Title: Polar metabolites in mouse embryonic stem cell-derived eye organoids

Eye organoids were grown from mouse embryonic stem cells carrying a GFP reporter knocked into the Rx locus, which encodes a transcription factor that marks the eye field and retinal progenitors. The organoids were washed and extracted with methanol, and the polar metabolites were measured by hydrophilic-interaction LC-MS/MS without any isotopic tracer, so the signal reflects natural isotope abundance. Developing retinal tissue relies heavily on aerobic glycolysis, in which glucose is converted to lactate even when oxygen is available.

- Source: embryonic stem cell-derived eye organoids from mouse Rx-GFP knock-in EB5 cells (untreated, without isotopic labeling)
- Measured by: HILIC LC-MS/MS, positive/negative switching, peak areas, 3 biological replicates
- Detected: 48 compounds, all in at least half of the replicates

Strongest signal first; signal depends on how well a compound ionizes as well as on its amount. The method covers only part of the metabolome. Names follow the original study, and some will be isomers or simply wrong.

{"rank": 1, "name": "Leucine or Isoleucine"}
{"rank": 2, "name": "Lactic acid"}
{"rank": 3, "name": "Choline"}
{"rank": 4, "name": "Galactose or Glucose"}
{"rank": 5, "name": "Glutamic acid"}
{"rank": 6, "name": "Glycine"}
{"rank": 7, "name": "Succinic acid"}
{"rank": 8, "name": "Malic acid"}
{"rank": 9, "name": "Alanine"}
{"rank": 10, "name": "Pyruvic acid"}
{"rank": 11, "name": "Glutamine"}
{"rank": 12, "name": "Aspartic acid"}
{"rank": 13, "name": "Glutathione"}
{"rank": 14, "name": "Hexitol"}
{"rank": 15, "name": "Cysteine"}
{"rank": 16, "name": "Glyceric acid"}
{"rank": 17, "name": "2-Oxoglutaric acid"}
{"rank": 18, "name": "Fumaric acid"}
{"rank": 19, "name": "Serine"}
{"rank": 20, "name": "Fructose or Mannose"}
{"rank": 21, "name": "2-Hydroxyglutaric acid"}
{"rank": 22, "name": "Guanosine"}
{"rank": 23, "name": "Deoxyguanosine"}
{"rank": 24, "name": "S-Adenosylmethionine"}
{"rank": 25, "name": "Citric acid or Isocitric acid"}
{"rank": 26, "name": "Aconitic acid"}
{"rank": 27, "name": "Hexose phosphate"}
{"rank": 28, "name": "Pentitol"}
{"rank": 29, "name": "UDP-N-acetylgalactosamine or UDP-N-acetylglucosamine"}
{"rank": 30, "name": "Mevalonic acid"}
{"rank": 31, "name": "UTP"}
{"rank": 32, "name": "UMP"}
{"rank": 33, "name": "CTP"}
{"rank": 34, "name": "ADP or dGDP"}
{"rank": 35, "name": "Cystathionine"}
{"rank": 36, "name": "N-Carbamoylaspartic acid"}
{"rank": 37, "name": "Fructose 1,6-bisphosphate or Fructose 2,6-bisphosphate"}
{"rank": 38, "name": "ATP or dGTP"}
{"rank": 39, "name": "NAD+"}
{"rank": 40, "name": "AMP or dGMP"}
{"rank": 41, "name": "Adenosine"}
{"rank": 42, "name": "Glycerol 2-phosphate or Glycerol 3-phosphate"}
{"rank": 43, "name": "N-Acetylglucosamine 1-phosphate or N-Acetylglucosamine 6-phosphate"}
{"rank": 44, "name": "Ribose 1-phosphate or Ribose 5-phosphate"}
{"rank": 45, "name": "GTP"}
{"rank": 46, "name": "Glutathione disulfide"}
{"rank": 47, "name": "Sedoheptulose 7-phosphate"}
{"rank": 48, "name": "Glyceraldehyde 3-phosphate or Dihydroxyacetone phosphate"}

Lactic acid is among the strongest signals, in keeping with the glycolytic metabolism of early retinal progenitors, and glycolytic, TCA-cycle and nucleotide intermediates are detected alongside amino acids. Peak areas depend on how well each compound ionizes, so levels are best compared for the same metabolite across samples rather than between different metabolites. Several isomers cannot be told apart by this method and are reported as pairs, such as leucine or isoleucine and glucose or galactose.